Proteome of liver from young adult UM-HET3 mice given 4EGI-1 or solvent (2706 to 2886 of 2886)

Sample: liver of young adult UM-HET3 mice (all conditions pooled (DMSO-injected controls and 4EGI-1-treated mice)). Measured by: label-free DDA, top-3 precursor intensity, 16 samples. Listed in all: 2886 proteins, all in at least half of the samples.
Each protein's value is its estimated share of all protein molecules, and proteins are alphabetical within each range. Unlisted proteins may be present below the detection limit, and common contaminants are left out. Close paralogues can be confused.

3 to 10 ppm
* ATP-binding cassette sub-family F member 2 (Abcf2)
* Monoacylglycerol lipase ABHD2 (Abhd2)
* Peroxisomal acyl-coenzyme A oxidase 3 (Acox3)
* Adenosine deaminase (Ada)
* A-kinase anchor protein 8 (Akap8)
* Aldose reductase-related protein 2 (Akr1b8)
* Ankyrin-1 (Ank1)
* Serine/threonine-protein phosphatase 6 regulatory ankyrin repeat subunit A (Ankrd28)
* Annexin A1 (Anxa1)
* Amine oxidase (Aoc1l3)
* Rho GTPase-activating protein 5 (Arhgap5)
* Apoptosis regulator BAX (Bax)
* UPF0696 protein C11orf68 homolog (Bles03)
* Phospholipid transfer protein C2CD2L (C2cd2l)
* Complement C5 (C5)
* Cathelicidin antimicrobial peptide (Camp)
* Cyclin-Y (Ccny)
* Carboxypeptidase N catalytic chain (Cpn1)
* Casein kinase I isoform alpha (Csnk1a1)
* Chymotrypsinogen B (Ctrb1)
* DnaJ homolog subfamily B member 2 (Dnajb2)
* Dystrobrevin beta (Dtnb)
* Nondiscriminating glutamyl-tRNA synthetase EARS2, mitochondrial (Ears2)
* Enhancer of mRNA-decapping protein 4 (Edc4)
* EMILIN-1 (Emilin1)
* Exosome complex component MTR3 (Exosc6)
* Coagulation factor XII (F12)
* FAS-associated factor 1 (Faf1)
* FERM, ARHGEF and pleckstrin domain-containing protein 1 (Farp1)
* FHF complex subunit HOOK interacting protein 2A (Fhip2a)
* Neutral alpha-glucosidase C (Ganc)
* GTPase-activating protein and VPS9 domain-containing protein 1 (Gapvd1)
* Golgi-specific brefeldin A-resistance guanine nucleotide exchange factor 1 (Gbf1)
* Growth factor receptor-bound protein 7 (Grb7)
* Beta-hexosaminidase subunit alpha (Hexa)
* Protein Hook homolog 3 (Hook3)
* Interferon-induced helicase C domain-containing protein 1 (Ifih1)
* Immunoglobulin-binding protein 1 (Igbp1)
* Protein Red (Ik)
* Ras GTPase-activating-like protein IQGAP1 (Iqgap1)
* Inositol-3-phosphate synthase 1 (Isyna1)
* Integral membrane protein 2B (Itm2b)
* Ragulator complex protein LAMTOR1 (Lamtor1)
* LETM1 domain-containing protein 1 (Letmd1)
* Protein LSM12 (Lsm12)
* Beta-mannosidase (Manba)
* Adenylyltransferase and sulfurtransferase MOCS3 (Mocs3)
* Large ribosomal subunit protein uL30m (Mrpl30)
* Large ribosomal subunit protein mL41 (Mrpl41)
* Large ribosomal subunit protein uL29m (Mrpl47)
* Large ribosomal subunit protein bL9m (Mrpl9)
* Mitochondrial fission process protein 1 (Mtfp1)
* Serine/threonine-protein kinase mTOR (Mtor)
* Myosin-14 (Myh14)
* Gamma-soluble NSF attachment protein (Napg)
* N-acetyltransferase 8 (Nat8)
* SH2/SH3 adapter protein Nck1 (Nck1)
* Cytosolic Fe-S cluster assembly factor NUBP1 (Nubp1)
* Nuclear pore complex protein Nup93 (Nup93)
* Sister chromatid cohesion protein PDS5 homolog A (Pds5a)
* Phosphorylase b kinase regulatory subunit alpha, liver isoform (Phka2)
* Phosphorylase b kinase gamma catalytic chain, liver/testis isoform (Phkg2)
* Bifunctional polynucleotide phosphatase/kinase (Pnkp)
* DNA-directed RNA polymerase II subunit RPB3 (Polr2c)
* Serine/threonine-protein phosphatase 2A 56 kDa regulatory subunit epsilon isoform (Ppp2r5e)
* Prolyl-tRNA synthetase associated domain-containing protein 1 (Prorsd1)
* U4/U6 small nuclear ribonucleoprotein Prp4 (Prpf4)
* Protein PRRC2A (Prrc2a)
* Proteasome activator complex subunit 3 (Psme3)
* Receptor-type tyrosine-protein phosphatase F (Ptprf)
* Mitochondrial protein C2orf69 homolog (Q9D9H8)
* Rap1 GTPase-GDP dissociation stimulator 1 (Rap1gds1)
* Retinol dehydrogenase 14 (Rdh14)
* Oligoribonuclease, mitochondrial (Rexo2)
* Mitochondrial Rho GTPase 1 (Rhot1)
* Antiviral innate immune response receptor RIG-I (Rigi)
* Spliceosome associated factor 3, U4/U6 recycling protein (Sart3)
* Epimerase family protein SDR39U1 (Sdr39u1)
* Structural maintenance of chromosomes protein 3 (Smc3)
* Cyclic GMP-AMP phosphodiesterase SMPDL3A (Smpdl3a)
* Sorting nexin-27 (Snx27)
* Sorting nexin-7 (Snx7)
* C-Jun-amino-terminal kinase-interacting protein 4 (Spag9)
* Spectrin beta chain, erythrocytic (Sptb)
* Metalloreductase STEAP3 (Steap3)
* Supervillin (Svil)
* TBC1 domain family member 15 (Tbc1d15)
* Testis-expressed protein 2 (Tex2)
* Thrombospondin-1 (Thbs1)
* Tubulointerstitial nephritis antigen-like (Tinagl1)
* Thymosin beta-4 (Tmsb4x)
* Tensin-2 (Tns2)
* Mitochondrial import receptor subunit TOM22 homolog (Tomm22)
* Torsin-2A (Tor2a)
* Thiosulfate sulfurtransferase/rhodanese-like domain-containing protein 3 (Tstd3)
* (E3-independent) E2 ubiquitin-conjugating enzyme UBE2O (Ube2o)
* Upstream-binding protein 1 (Ubp1)
* Uridine-cytidine kinase 1 (Uck1)
* Ubiquitin carboxyl-terminal hydrolase 24 (Usp24)
* Ubiquitin carboxyl-terminal hydrolase 7 (Usp7)
* Protein VAC14 homolog (Vac14)
* Vacuolar protein sorting-associated protein 11 homolog (Vps11)
* Protein YIPF3 (Yipf3)
* Zinc finger CCCH domain-containing protein 15 (Zc3h15)

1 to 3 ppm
* ATP-binding cassette sub-family G member 8 (Abcg8)
* Gamma-adducin (Add3)
* Alsin (Als2)
* Cysteine protease ATG4B (Atg4b)
* Ribosome biogenesis protein BOP1 (Bop1)
* Carbonic anhydrase 14 (Ca14)
* Cell division cycle 5-like protein (Cdc5l)
* CDP-diacylglycerol--inositol 3-phosphatidyltransferase (Cdipt)
* Cyclin-dependent kinase 6 (Cdk6)
* Cytoplasmic FMR1-interacting protein 1 (Cyfip1)
* Cytochrome P450 2C38 (Cyp2c38)
* Engulfment and cell motility protein 3 (Elmo3)
* Epidermal growth factor receptor substrate 15 (Eps15)
* Exocyst complex component 4 (Exoc4)
* FAS-associated death domain protein (Fadd)
* Protein Noxp20 (Fam114a1)
* Protein FAM83H (Fam83h)
* Protein FAM98B (Fam98b)
* Four and a half LIM domains protein 1 (Fhl1)
* Glucose-6-phosphate 1-dehydrogenase X (G6pdx)
* Cyclin-G-associated kinase (Gak)
* GMP reductase 2 (Gmpr2)
* Histone H1.1 (H1-1)
* Histocompatibility 2, Q region locus 4 (H2-Q4)
* Huntingtin-interacting protein 1-related protein (Hip1r)
* Keratin, type I cytoskeletal 19 (Krt19)
* Kinectin (Ktn1)
* LanC-like protein 2 (Lancl2)
* L-lactate dehydrogenase B chain (Ldhb)
* 9530003J23Rik protein (Lyz3)
* Microtubule-actin cross-linking factor 1, isoforms 1/2/3/4 (Macf1)
* Epididymis-specific alpha-mannosidase (Man2b2)
* Motile sperm domain-containing protein 2 (Mospd2)
* Large ribosomal subunit protein mL49 (Mrpl49)
* Large ribosomal subunit protein mL53 (Mrpl53)
* Small ribosomal subunit protein mS26 (Mrps26)
* Mitochondrial coenzyme A diphosphatase NUDT8 (Nudt8)
* Programmed cell death protein 5 (Pdcd5)
* cGMP-inhibited 3',5'-cyclic phosphodiesterase 3B (Pde3b)
* GPI inositol-deacylase (Pgap1)
* Inactive pancreatic lipase-related protein 1 (Pnliprp1)
* Polymerase delta-interacting protein 3 (Poldip3)
* E3 ubiquitin-protein ligase PPP1R11 (Ppp1r11)
* Polyglutamine-binding protein 1 (Pqbp1)
* Bone marrow proteoglycan (Prg2)
* Rab3 GTPase-activating protein catalytic subunit (Rab3gap1)
* Receptor expression-enhancing protein 3 (Reep3)
* Semenogelin 1 (Semg1)
* Endophilin-A2 (Sh3gl1)
* Solute carrier family 12 member 7 (Slc12a7)
* Solute carrier family 25 member 16 (Slc25a16)
* SWI/SNF-related matrix-associated actin-dependent regulator of chromatin subfamily A member 5 (Smarca5)
* Sphingosine kinase 2 (Sphk2)
* Serine/arginine-rich splicing factor 4 (Srsf4)
* Stabilin-2 (Stab2)
* Striatin-3 (Strn3)
* Sushi domain-containing protein 2 (Susd2)
* Transgelin (Tagln)
* Transforming growth factor-beta-induced protein ig-h3 (Tgfbi)
* Regulator of nonsense transcripts 2 (Upf2)
* DBIRD complex subunit ZNF326 (Znf326)

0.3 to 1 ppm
* AHNAK nucleoprotein (Ahnak)
* Apolipoprotein C-I (Apoc1)
* ATP-dependent RNA helicase DHX29 (Dhx29)
* Kelch domain-containing protein 7A (Klhdc7a)
* LIM domain-containing protein 1 (Limd1)
* MTOR-associated protein MEAK7 (Meak7)
* ADP-ribose pyrophosphatase, mitochondrial (Nudt9)
* Phosphoglucomutase-like protein 5 (Pgm5)
* Protein Njmu-R1 (Q9CYI0)
* E3 ubiquitin-protein ligase RNF213 (Rnf213)
* Serine--tRNA ligase, mitochondrial (Sars2)
* SWI/SNF-related matrix-associated actin-dependent regulator of chromatin subfamily E member 1 (Smarce1)
* Signal transducer and activator of transcription 2 (Stat2)
* DNA topoisomerase 2-beta (Top2b)

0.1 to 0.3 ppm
* Dihydropyrimidinase-related protein 3 (Dpysl3)
* Small ribosomal subunit protein mS34 (Mrps34)